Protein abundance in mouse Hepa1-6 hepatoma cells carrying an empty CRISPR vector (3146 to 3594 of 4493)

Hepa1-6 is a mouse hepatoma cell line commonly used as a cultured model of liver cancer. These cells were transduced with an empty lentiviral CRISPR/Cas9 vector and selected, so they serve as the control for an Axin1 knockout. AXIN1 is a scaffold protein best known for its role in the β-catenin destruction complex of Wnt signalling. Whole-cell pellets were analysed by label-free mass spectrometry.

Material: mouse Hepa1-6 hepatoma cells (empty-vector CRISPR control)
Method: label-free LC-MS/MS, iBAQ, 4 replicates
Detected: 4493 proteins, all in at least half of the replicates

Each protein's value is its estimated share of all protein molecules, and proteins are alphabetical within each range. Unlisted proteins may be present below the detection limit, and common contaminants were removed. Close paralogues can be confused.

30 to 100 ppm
1500009L16Rik overexpressed in colon carcinoma 1 protein homolog
Aatf Protein AATF
Abcb10 ATP-binding cassette sub-family B member 10, mitochondrial
Abcb1a ATP-dependent translocase ABCB1
Abcb6 ATP-binding cassette sub-family B member 6
Abcc2 ATP-binding cassette sub-family C member 2
Abcc3 ATP-binding cassette sub-family C member 3
Abcc5 ATP-binding cassette sub-family C member 5
Abcd1 ATP-binding cassette sub-family D member 1
Abcf3 ATP-binding cassette sub-family F member 3
Acbd5 Acyl-CoA-binding domain-containing protein 5
Acnat1 Acyl-coenzyme A amino acid N-acyltransferase 1
Acy1 Aminoacylase-1
Adam10 Disintegrin and metalloproteinase domain-containing protein 10
Adck4 uncharacterized aarF domain-containing protein kinase 4
Adnp Activity-dependent neuroprotector homeobox protein
Aftph Aftiphilin
Agap1 Arf-GAP with GTPase, ANK repeat and PH domain-containing protein 1
Ahsa2 Activator of 90 kDa heat shock protein ATPase homolog 2
Akr1b10 aldo-keto reductase family 1, member B10
Akt1 RAC-alpha serine/threonine-protein kinase
Alkbh3 Alpha-ketoglutarate-dependent dioxygenase alkB homolog 3
Amfr E3 ubiquitin-protein ligase AMFR
Anapc4 Anaphase-promoting complex subunit 4
Anapc5 Anaphase-promoting complex subunit 5
Anapc7 Anaphase-promoting complex subunit 7
Ank progressive ankylosis protein
Ap1g2 AP-1 complex subunit gamma-like 2
Ap2a1 AP-2 complex subunit alpha-1
Ap2a2 AP-2 complex subunit alpha-2
Ap3b1 AP-3 complex subunit beta-1
Appl1 DCC-interacting protein 13-alpha
Appl2 DCC-interacting protein 13-beta
Arhgap18 Rho GTPase-activating protein 18
Arhgef7 Rho guanine nucleotide exchange factor 7
Asap1 Arf-GAP with SH3 domain, ANK repeat and PH domain-containing protein 1
Aspa Aspartoacylase
Atf7ip Activating transcription factor 7-interacting protein 1
Atg16l1 Autophagy-related protein 16-1
Atl2 Atlastin-2
Atp6v0a1 V-type proton ATPase 116 kDa subunit a 1
AW549877 UPF0600 protein C5orf51 homolog
B230120H23Rik mitogen-activated protein kinase kinase kinase MLT isoform 1
B4galt5 Beta-1,4-galactosyltransferase 5
Baiap2 BAR/IMD domain-containing adapter protein 2
Baiap2l2 BAR/IMD domain-containing adapter protein 2-like 2
BC027231 uncharacterized protein LOC212547
Bms1 ribosome biogenesis protein BMS1 homolog
Brd4 Bromodomain-containing protein 4
Camsap2 Calmodulin-regulated spectrin-associated protein 2
Capn1 Calpain-1 catalytic subunit
Casc4 protein CASC4 isoform 3
Cbl E3 ubiquitin-protein ligase CBL
Cbwd1 COBW domain-containing protein 1
Ccz1 Vacuolar fusion protein CCZ1 homolog
Cd81 CD81 antigen
Cd97 CD97 antigen isoform 1 precursor
Cdan1 Codanin-1
Cdc27 Cell division cycle protein 27 homolog
Cdc40 Pre-mRNA-processing factor 17
Cdca5 Sororin
Cdk11b Cyclin-dependent kinase 11B
Cdk17 Cyclin-dependent kinase 17
Cdk19 Cyclin-dependent kinase 19
Cdk5rap3 CDK5 regulatory subunit-associated protein 3
Cdk6 Cyclin-dependent kinase 6
Cdkn1b Cyclin-dependent kinase inhibitor 1B
Cebpz CCAAT/enhancer-binding protein zeta
Chaf1a Chromatin assembly factor 1 subunit A
Chaf1b Chromatin assembly factor 1 subunit B
Clk3 Dual specificity protein kinase CLK3
Cmip C-Maf-inducing protein
Cnot10 CCR4-NOT transcription complex subunit 10
Col4a3bp collagen type IV alpha-3-binding protein isoform 1
Commd4 COMM domain-containing protein 4
Commd5 COMM domain-containing protein 5
Commd7 COMM domain-containing protein 7
Copg2 Coatomer subunit gamma-2
Cops7b COP9 signalosome complex subunit 7b
Coq5 2-methoxy-6-polyprenyl-1,4-benzoquinol methylase, mitochondrial
Coro2a Coronin-2A
Coro7 Coronin-7
Cpsf3 Cleavage and polyadenylation specificity factor subunit 3
Cpsf4 Cleavage and polyadenylation specificity factor subunit 4
Crlf3 Cytokine receptor-like factor 3
Crtap Cartilage-associated protein
Ctc1 CST complex subunit CTC1
Ctcf Transcriptional repressor CTCF
Cul3 Cullin-3
Cyp20a1 Cytochrome P450 20A1
Cyp3a13 Cytochrome P450 3A13
D14Abb1e protein FAM208A isoform 1
D19Bwg1357e pumilio domain-containing protein KIAA0020
D2hgdh D-2-hydroxyglutarate dehydrogenase, mitochondrial
Ddx20 Probable ATP-dependent RNA helicase DDX20
Ddx41 Probable ATP-dependent RNA helicase DDX41
Ddx46 Probable ATP-dependent RNA helicase DDX46
Ddx51 ATP-dependent RNA helicase DDX51
Dennd2d DENN domain-containing protein 2D
Derl2 Derlin-2
Dgat1 Diacylglycerol O-acyltransferase 1
Dhodh Dihydroorotate dehydrogenase (quinone), mitochondrial
Dhx37 probable ATP-dependent RNA helicase DHX37
Dip2b Disco-interacting protein 2 homolog B
Dis3 Exosome complex exonuclease RRP44
Dlg1 Disks large homolog 1
Dock7 Dedicator of cytokinesis protein 7
Dpp9 Dipeptidyl peptidase 9
Dtd2 D-aminoacyl-tRNA deacylase 2
Dusp12 Dual specificity protein phosphatase 12
Dync1li2 Cytoplasmic dynein 1 light intermediate chain 2
E130309D02Rik uncharacterized protein C7orf26 homolog
Ears2 Nondiscriminating glutamyl-tRNA synthetase EARS2, mitochondrial
Ecsit Evolutionarily conserved signaling intermediate in Toll pathway, mitochondrial
Edc4 Enhancer of mRNA-decapping protein 4
Eed Polycomb protein EED
Eftud1 elongation factor Tu GTP-binding domain-containing protein 1
Egfr Epidermal growth factor receptor
Eif2ak2 Interferon-induced, double-stranded RNA-activated protein kinase
Eif2b3 eukaryotic translation initiation factor 2B, subunit 3 gamma isoform 1
Eif2c2 protein argonaute-2
Eif2d Eukaryotic translation initiation factor 2D
Elp3 Elongator complex protein 3
Entpd5 Ectonucleoside triphosphate diphosphohydrolase 5
Eogt EGF domain-specific O-linked N-acetylglucosamine transferase
Ep400 E1A-binding protein p400
Epb4.1l4b band 4.1-like protein 4B
Eps15 Epidermal growth factor receptor substrate 15
Eps15l1 Epidermal growth factor receptor substrate 15-like 1
Ercc2 General transcription and DNA repair factor IIH helicase subunit XPD
Esyt1 Extended synaptotagmin-1
Etnk1 Ethanolamine kinase 1
Exosc10 Exosome complex component 10
Fam110c Protein FAM110C
Fam185a Protein FAM185A
Fam203a protein FAM203A
Fam207a protein FAM207A
Fasn Fatty acid synthase
Fbxw11 F-box/WD repeat-containing protein 11
Fermt2 Fermitin family homolog 2
Fkbp15 FK506-binding protein 15
Flii Protein flightless-1 homolog
Flnb Filamin-B
Fmr1 Fragile X messenger ribonucleoprotein 1
Fnbp4 Formin-binding protein 4
Fntb Protein farnesyltransferase subunit beta
Fosl1 Fos-related antigen 1
Fto Alpha-ketoglutarate-dependent dioxygenase FTO
Ftsj1 tRNA (cytidine(32)/guanosine(34)-2'-O)-methyltransferase
Ftsjd2 cap-specific mRNA (nucleoside-2'-O-)-methyltransferase 1
Galnt2 Polypeptide N-acetylgalactosaminyltransferase 2
Gatad2a Transcriptional repressor p66 alpha
Gba glucosylceramidase isoform 2 precursor
Ggta1 N-acetyllactosaminide alpha-1,3-galactosyltransferase
Gins3 DNA replication complex GINS protein PSF3
Gins4 DNA replication complex GINS protein SLD5
Glg1 Golgi apparatus protein 1
Gm12372 transcription initiation factor TFIID subunit 9-like
Gm15800 probable E3 ubiquitin-protein ligase C12orf51 homolog
Gmeb2 Glucocorticoid modulatory element-binding protein 2
Gmppb Mannose-1-phosphate guanylyltransferase catalytic subunit beta
Gne Bifunctional UDP-N-acetylglucosamine 2-epimerase/N-acetylmannosamine kinase
Golga2 Golgin subfamily A member 2
Gosr2 Golgi SNAP receptor complex member 2
Gpatch8 G patch domain-containing protein 8
Gpr155 Lysosomal cholesterol signaling protein
Gprc5c G-protein coupled receptor family C group 5 member C
Gramd4 GRAM domain-containing protein 4
Gsk3b Glycogen synthase kinase-3 beta
Gys1 Glycogen [starch] synthase, muscle
Hadha Trifunctional enzyme subunit alpha, mitochondrial
Hars2 Histidine--tRNA ligase, mitochondrial
Heatr2 HEAT repeat-containing protein 2
Heatr3 HEAT repeat-containing protein 3
Hmbs Porphobilinogen deaminase
Hnf1a Hepatocyte nuclear factor 1-alpha
Homer3 Homer protein homolog 3
Hook3 Protein Hook homolog 3
Hsd17b7 3-keto-steroid reductase/17-beta-hydroxysteroid dehydrogenase 7
Hsdl2 Hydroxysteroid dehydrogenase-like protein 2
Ifi47 interferon gamma inducible protein 47
Ifrd2 Interferon-related developmental regulator 2
Ilf3 Interleukin enhancer-binding factor 3
Ints2 Integrator complex subunit 2
Ints9 Integrator complex subunit 9
Ipo4 Importin-4
Iqgap2 Ras GTPase-activating-like protein IQGAP2
Irf2bp2 Interferon regulatory factor 2-binding protein 2
Irs1 Insulin receptor substrate 1
Irs2 Insulin receptor substrate 2
Isoc2a Isochorismatase domain-containing protein 2A
Itgav Integrin alpha-V
Itgb4 Integrin beta-4
Kdm2a Lysine-specific demethylase 2A
Kdm3b Lysine-specific demethylase 3B
Kif16b Kinesin-like protein KIF16B
Klhdc4 Kelch domain-containing protein 4
Kpna6 Importin subunit alpha-7
Kri1 Protein KRI1 homolog
Lemd3 Inner nuclear membrane protein Man1
Lepre1 prolyl 3-hydroxylase 1 isoform 1 precursor
Lig1 DNA ligase 1
Lpgat1 Acyl-CoA:lysophosphatidylglycerol acyltransferase 1
Lrch4 Leucine-rich repeat and calponin homology domain-containing protein 4
Lrrc41 Leucine-rich repeat-containing protein 41
Lrrc47 Leucine-rich repeat-containing protein 47
Ly75 Lymphocyte antigen 75
Maged2 melanoma-associated antigen D2
Mccc1 Methylcrotonoyl-CoA carboxylase subunit alpha, mitochondrial
Mccc2 Methylcrotonoyl-CoA carboxylase beta chain, mitochondrial
Mcmbp Mini-chromosome maintenance complex-binding protein
Mdc1 Mediator of DNA damage checkpoint protein 1
Me2 NAD-dependent malic enzyme, mitochondrial
Med15 Mediator of RNA polymerase II transcription subunit 15
Med16 Mediator of RNA polymerase II transcription subunit 16
Med18 Mediator of RNA polymerase II transcription subunit 18
Med8 Mediator of RNA polymerase II transcription subunit 8
Mef2d Myocyte-specific enhancer factor 2D
Mettl2 tRNA N(3)-cytidine methyltransferase METTL2
Mfap1a Microfibrillar-associated protein 1A
Mgea5 bifunctional protein NCOAT
Mid1 E3 ubiquitin-protein ligase Midline-1
Minpp1 Multiple inositol polyphosphate phosphatase 1
Mkrn2 E3 ubiquitin-protein ligase makorin-2
Morc2a ATPase MORC2A
Mov10 Putative helicase MOV-10
Mrps30 Large ribosomal subunit protein mL65
Msh6 DNA mismatch repair protein Msh6
Mtap1s microtubule-associated protein 1S
Mtap4 microtubule-associated protein 4 isoform 2
Mtfp1 Mitochondrial fission process protein 1
Mtfr1l Mitochondrial fission regulator 1-like
Mtmr2 Phosphatidylinositol-3,5-bisphosphate 3-phosphatase MTMR2
Mtpap Poly(A) RNA polymerase, mitochondrial
Myo1e Unconventional myosin-Ie
Myof Myoferlin
Myrf Myelin regulatory factor
Naa25 N-alpha-acetyltransferase 25, NatB auxiliary subunit
Ncdn Neurochondrin
Nck2 Cytoplasmic protein NCK2
Nckap1 Nck-associated protein 1
Nedd4l E3 ubiquitin-protein ligase NEDD4-like
Nek9 Serine/threonine-protein kinase Nek9
Nelfb Negative elongation factor B
Nfatc2ip NFATC2-interacting protein
Nfs1 Cysteine desulfurase
Ngef Ephexin-1
Nhlrc2 NHL repeat-containing protein 2
Nisch Nischarin
Nit1 Deaminated glutathione amidase
Nln Neurolysin, mitochondrial
Nnt NAD(P) transhydrogenase, mitochondrial
Nol11 Nucleolar protein 11
Nol9 Polynucleotide 5'-hydroxyl-kinase NOL9
Nomo1 BOS complex subunit NOMO1
Nop14 Nucleolar protein 14
Nrd1 nardilysin precursor
Nsf Vesicle-fusing ATPase
Nsmce2 E3 SUMO-protein ligase NSE2
Nt5dc3 5'-nucleotidase domain-containing protein 3
Ntan1 Protein N-terminal asparagine amidohydrolase
Ntpcr Cancer-related nucleoside-triphosphatase homolog
Nudcd3 NudC domain-containing protein 3
Nup133 Nuclear pore complex protein Nup133
Nvl Nuclear valosin-containing protein-like
Optn Optineurin
Orc3 Origin recognition complex subunit 3
Otud4 OTU domain-containing protein 4
Oxsm 3-oxoacyl-[acyl-carrier-protein] synthase, mitochondrial
P4ha2 Prolyl 4-hydroxylase subunit alpha-2
Palm Paralemmin-1
Pank2 Pantothenate kinase 2, mitochondrial
Papola Poly(A) polymerase alpha
Pard3 Partitioning defective 3 homolog
Parp3 Protein mono-ADP-ribosyltransferase PARP3
Pawr PRKC apoptosis WT1 regulator protein
Pcif1 mRNA (2'-O-methyladenosine-N(6)-)-methyltransferase
Pcsk9 Proprotein convertase subtilisin/kexin type 9
Pds5b Sister chromatid cohesion protein PDS5 homolog B
Pdxdc1 Pyridoxal-dependent decarboxylase domain-containing protein 1
Pex3 Peroxisomal biogenesis factor 3
Pfkfb2 6-phosphofructo-2-kinase/fructose-2,6-bisphosphatase 2
Pfkm ATP-dependent 6-phosphofructokinase, muscle type
Pgm2l1 Glucose 1,6-bisphosphate synthase
Phactr4 Phosphatase and actin regulator 4
Phf2 Lysine-specific demethylase PHF2
Phykpl 5-phosphohydroxy-L-lysine phospho-lyase
Pigu GPI-anchor transamidase component PIGU
Pklr Pyruvate kinase PKLR
Pkn2 Serine/threonine-protein kinase N2
Plcb3 1-phosphatidylinositol 4,5-bisphosphate phosphodiesterase beta-3
Plekha1 Pleckstrin homology domain-containing family A member 1
Plekha6 Pleckstrin homology domain-containing family A member 6
Pnma5 Paraneoplastic antigen-like protein 5
Pnpt1 Polyribonucleotide nucleotidyltransferase 1, mitochondrial
Pofut2 GDP-fucose protein O-fucosyltransferase 2
Pola2 DNA polymerase alpha subunit B
Polk DNA polymerase kappa
Polr3a DNA-directed RNA polymerase III subunit RPC1
Polr3f DNA-directed RNA polymerase III subunit RPC6
Ppat Amidophosphoribosyltransferase
Ppfibp1 Liprin-beta-1
Ppp1cc Serine/threonine-protein phosphatase PP1-gamma catalytic subunit
Ppp1r10 Serine/threonine-protein phosphatase 1 regulatory subunit 10
Ppp1r21 Protein phosphatase 1 regulatory subunit 21
Ppp2r5e Serine/threonine-protein phosphatase 2A 56 kDa regulatory subunit epsilon isoform
Prmt6 Protein arginine N-methyltransferase 6
Prpf39 Pre-mRNA-processing factor 39
Prpsap2 Phosphoribosyl pyrophosphate synthase-associated protein 2
Pten Phosphatidylinositol 3,4,5-trisphosphate 3-phosphatase and dual-specificity protein phosphatase PTEN
Ptpn12 Tyrosine-protein phosphatase non-receptor type 12
Ptprf Receptor-type tyrosine-protein phosphatase F
Pus1 Pseudouridylate synthase 1 homolog
Pus10 tRNA pseudouridine synthase Pus10
Pwp2 Periodic tryptophan protein 2 homolog
Qtrt1 Queuine tRNA-ribosyltransferase catalytic subunit 1
Rabep1 Rab GTPase-binding effector protein 1
Rabgap1 Rab GTPase-activating protein 1
Rabggta Geranylgeranyl transferase type-2 subunit alpha
Rad21 Double-strand-break repair protein rad21 homolog
Rbm10 RNA-binding protein 10 isoform 3
Rbm15 RNA-binding protein 15
Rbm25 RNA-binding protein 25
Rbm26 RNA-binding protein 26
Rbm28 RNA-binding protein 28
Rbm33 RNA-binding protein 33
Rbm34 RNA-binding protein 34
Rbm6 RNA binding motif protein 6 isoform a
Rdbp negative elongation factor E
Rexo4 RNA exonuclease 4
Rnf126 E3 ubiquitin-protein ligase RNF126
Robo1 Roundabout homolog 1
Rprd2 Regulation of nuclear pre-mRNA domain-containing protein 2
Rps6ka4 Ribosomal protein S6 kinase alpha-4
Rrm2b Ribonucleoside-diphosphate reductase subunit M2 B
Rrp15 RRP15-like protein
Rtf1 RNA polymerase-associated protein RTF1 homolog
Sart1 U4/U6.U5 tri-snRNP-associated protein 1
Scaf4 SR-related and CTD-associated factor 4
Scrn2 Secernin-2
Sec24a Protein transport protein Sec24A
Sec24b protein transport protein Sec24B
Serpinb5 Serpin B5
Sf3b1 Splicing factor 3B subunit 1
Sgol2 shugoshin-like 2 isoform 1
Sh3pxd2b SH3 and PX domain-containing protein 2B
Sirt2 NAD-dependent protein deacetylase sirtuin-2
Skiv2l2 superkiller viralicidic activity 2-like 2
Slain2 SLAIN motif-containing protein 2
Slc12a7 Solute carrier family 12 member 7
Slc25a17 Peroxisomal membrane protein PMP34
Slc4a1ap solute carrier family 4 (anion exchanger), member 1, adaptor protein
Slco2a1 Solute carrier organic anion transporter family member 2A1
Smad1 Mothers against decapentaplegic homolog 1
Smarca5 SWI/SNF-related matrix-associated actin-dependent regulator of chromatin subfamily A member 5
Smarcal1 SWI/SNF-related matrix-associated actin-dependent regulator of chromatin subfamily A-like protein 1
Smarcc2 SWI/SNF complex subunit SMARCC2
Smc2 Structural maintenance of chromosomes protein 2
Smchd1 Structural maintenance of chromosomes flexible hinge domain-containing protein 1
Snap29 Synaptosomal-associated protein 29
Snap47 Synaptosomal-associated protein 47
Son Protein SON
Spice1 Spindle and centriole-associated protein 1
Spred2 Sprouty-related, EVH1 domain-containing protein 2
Sptbn1 Spectrin beta chain, non-erythrocytic 1
Sptlc2 Serine palmitoyltransferase 2
Spty2d1 Protein SPT2 homolog
Src Proto-oncogene tyrosine-protein kinase Src
Ssbp4 single stranded DNA binding protein 4
Stag1 Cohesin subunit SA-1
Stag2 Cohesin subunit SA-2
Stat3 Signal transducer and activator of transcription 3
Stat6 Signal transducer and transcription activator 6
Stk38l Serine/threonine-protein kinase 38-like
Ston1 Stonin-1
Strn3 Striatin-3
Stxbp1 Syntaxin-binding protein 1
Stxbp2 Syntaxin-binding protein 2
Supv3l1 ATP-dependent RNA helicase SUPV3L1, mitochondrial
Suz12 Polycomb protein Suz12
Taf6 Transcription initiation factor TFIID subunit 6
Tbcel Tubulin-specific chaperone cofactor E-like protein
Tbl1x F-box-like/WD repeat-containing protein TBL1X
Tcf25 Ribosome quality control complex subunit TCF25
Tgfbr2 TGF-beta receptor type-2
Thada tRNA (32-2'-O)-methyltransferase regulator THADA
Thap11 THAP domain-containing protein 11
Thoc1 THO complex subunit 1
Thoc2 THO complex subunit 2
Thoc5 THO complex subunit 5 homolog
Thoc6 THO complex subunit 6 homolog
Timeless Protein timeless homolog
Tjp2 Tight junction protein 2
Tle3 Transducin-like enhancer protein 3
Tln2 Talin-2
Tmbim6 Bax inhibitor 1
Tmem209 Transmembrane protein 209
Tmem87a Transmembrane protein 87A
Tmf1 TATA element modulatory factor
Tmx2 Thioredoxin-related transmembrane protein 2
Tnfrsf11b Tumor necrosis factor receptor superfamily member 11B
Tnfrsf1a Tumor necrosis factor receptor superfamily member 1A
Tnpo2 Transportin-2
Tor1b Torsin-1B
Trim33 E3 ubiquitin-protein ligase TRIM33
Trim56 E3 ubiquitin-protein ligase TRIM56
Trmt1l tRNA (guanine(27)-N(2))-dimethyltransferase
Trmt61a tRNA (adenine(58)-N(1))-methyltransferase catalytic subunit TRMT61A
Trrap Transformation/transcription domain-associated protein
Tsc22d4 TSC22 domain family protein 4
Ttc27 Tetratricopeptide repeat protein 27
Ttc38 Tetratricopeptide repeat protein 38
Ttf2 Transcription termination factor 2
Tyw1 S-adenosyl-L-methionine-dependent tRNA 4-demethylwyosine synthase TYW1
Uba6 Ubiquitin-like modifier-activating enzyme 6
Ube3a Ubiquitin-protein ligase E3A
Ubtf Nucleolar transcription factor 1
Ufl1 E3 UFM1-protein ligase 1
Uggt1 UDP-glucose:glycoprotein glucosyltransferase 1
Upf1 Regulator of nonsense transcripts 1
Uso1 General vesicular transport factor p115
Usp16 Ubiquitin carboxyl-terminal hydrolase 16
Usp47 Ubiquitin carboxyl-terminal hydrolase 47
Usp6nl USP6 N-terminal-like protein
Utp14a U3 small nucleolar RNA-associated protein 14 homolog A
Vars2 Valine--tRNA ligase, mitochondrial
Vnn1 Pantetheinase
Vps16 Vacuolar protein sorting-associated protein 16 homolog
Vps26b Vacuolar protein sorting-associated protein 26B
Vps36 Vacuolar protein-sorting-associated protein 36
Vps45 Vacuolar protein sorting-associated protein 45
Vwa9 von Willebrand factor A domain-containing protein 9
Wdr11 WD repeat-containing protein 11
Wdr3 WD repeat-containing protein 3
Wdr73 Integrator complex assembly factor WDR73
Whsc1l1 histone-lysine N-methyltransferase NSD3 isoform 2
Whsc2 negative elongation factor A
Wipf2 WAS/WASL-interacting protein family member 2
Wiz Protein Wiz
Wnk1 Serine/threonine-protein kinase WNK1
Wrnip1 ATPase WRNIP1
Yars2 Tyrosine--tRNA ligase, mitochondrial
Yme1l1 ATP-dependent zinc metalloprotease YME1L1
Zc3h11a Zinc finger CCCH domain-containing protein 11A
Zc3h7b zinc finger CCCH domain-containing protein 7B
Zc3hc1 Zinc finger C3HC-type protein 1
Zdhhc20 Palmitoyltransferase ZDHHC20
Zfp828 chromosome alignment-maintaining phosphoprotein 1
Zfr Zinc finger RNA-binding protein